# Protein YeeZ (yeeZ), Escherichia coli [P0AD12]

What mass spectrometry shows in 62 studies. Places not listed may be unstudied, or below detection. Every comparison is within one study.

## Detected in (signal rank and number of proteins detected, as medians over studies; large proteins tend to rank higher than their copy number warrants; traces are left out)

- cultured cells: no. 600 of 1800 (52 studies, middle half 500 to 760)
- biofilm: no. 650 of 2100 (2 studies, 480 to 810)
- cultured cells (Escherichia coli with Escherichia phage hildybeyeler): no. 730 of 2400 (1 study)
- cultured cells (Escherichia coli with Piromyces finnis): no. 650 of 1600 (1 study)
- cultured cells (Escherichia coli with Eggerthella lenta): no. 680 of 1300 (1 study)
- adhered cells: no. 630 of 1000 (1 study)
- cultured cells (Escherichia coli with Escherichia virus T7): no. 1300 of 2700 (1 study)

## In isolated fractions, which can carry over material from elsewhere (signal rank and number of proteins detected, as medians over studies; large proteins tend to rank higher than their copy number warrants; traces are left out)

- cultured cells, soluble fraction: no. 370 of 2100 (1 study)
- cultured cells, insoluble fraction: no. 400 of 1600 (2 studies, 300 to 500)
- culture medium (Escherichia phage lambda with Escherichia coli): no. 390 of 1500 (1 study)

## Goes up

- dnaKJ deletion vs wild type — Escherichia coli MG1655 cells grown in LB — 1.7× (n=2)
- early stationary phase vs exponential phase — Escherichia coli K-12 DH5α cells grown in M9LB medium — 1.5× (n=3)
- hfq deletion vs wild type — Escherichia coli K-12 MG1655 cells grown in Gutnick minimal medium and nitrogen-starved for 24 h — 1.8× (n=3)
- stationary phase (22 h) vs exponential phase (3 h) — Escherichia coli BLR(DE3) cells grown in Luria Bertani broth — 4.7× (n=5)
- tolC ybjP double deletion vs wild type, exponential phase — Escherichia coli BW25113 cells grown in Mueller Hinton broth, exponential phase — 1.5× (n=3)
- Resc4 expression vs natural metC expression — soluble fraction of E. coli delta metC cells grown in minimal medium to stationary phase — 1.7× (n=3)

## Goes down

- periplasmic hGH production (OmpA signal peptide) vs empty vector — Escherichia coli W3110 Δrha cells carrying a rhamnose-inducible expression vector, grown in LB — 1.9× (n=3)
- 90 min outgrowth vs stationary phase (0 min) — Escherichia coli K-12 cells growing in LB — 1.6× (n=2)
- reduced CM-AMP1 (sub-lethal) vs untreated — Escherichia coli K-12 cultures — 2× (n=5)
- corramycin (0.125x MIC) vs DMSO — Escherichia coli ATCC 25922 cells grown in LB to early stationary phase — 1.7× (n=4)

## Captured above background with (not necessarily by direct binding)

- phosphohistidine analog probe pull-down vs methyl control probe pull-down — photoaffinity probe streptavidin pull-downs from Escherichia coli K-12 lysate — quantified only in pHis analog probe (n=3)